## Arabidopsis thaliana Universal stress protein A-like protein (At3g01520) [Q8LGG8]

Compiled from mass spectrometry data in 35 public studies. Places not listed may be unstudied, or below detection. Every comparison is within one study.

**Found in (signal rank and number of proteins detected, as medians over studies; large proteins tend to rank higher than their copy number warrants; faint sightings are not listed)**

  seed: no. 1000 of 7800 (1 study)
  leaf epidermis: no. 1000 of 3700 (1 study)
  root: no. 1400 of 5700 (6 studies, 810 to 3400)
  rosette: no. 980 of 2500 (1 study)
  leaf epidermis (Arabidopsis thaliana with Fusarium graminearum): no. 1300 of 3600 (1 study)
  cultured cells: no. 1900 of 4700 (2 studies, 1700 to 2000)
  leaf: no. 1600 of 3200 (5 studies, 930 to 2000)
  seedling: no. 2200 of 4900 (11 studies, middle half 1600 to 2700)
  cell suspension culture: no. 2200 of 4800 (1 study)
  whole plant: no. 2200 of 4600 (5 studies, 1300 to 4700)
  shoot: no. 2400 of 5200 (4 studies, 1400 to 2600)
  dry seed: no. 1800 of 2800 (1 study)

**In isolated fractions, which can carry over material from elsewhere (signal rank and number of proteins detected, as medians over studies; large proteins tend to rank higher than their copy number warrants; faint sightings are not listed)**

  hypocotyl, cytosol: no. 500 of 2900 (1 study)

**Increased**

  cold (5 °C, 7 days) at low light vs 20 °C at standard light, both with dexamethasone — leaves of hydroponically grown Arabidopsis thaliana plants carrying dexamethasone-inducible HvCKX2 (DEX:CKX) — 12-fold
  cold (5 °C, 7 days) in the dark vs 20 °C at standard light, both with dexamethasone — leaves of hydroponically grown Arabidopsis thaliana plants carrying dexamethasone-inducible HvCKX2 (DEX:CKX) — 11-fold
  carbon starvation vs control with carbon, in atg5 knockout — Arabidopsis thaliana plants — 1.6-fold (n=4)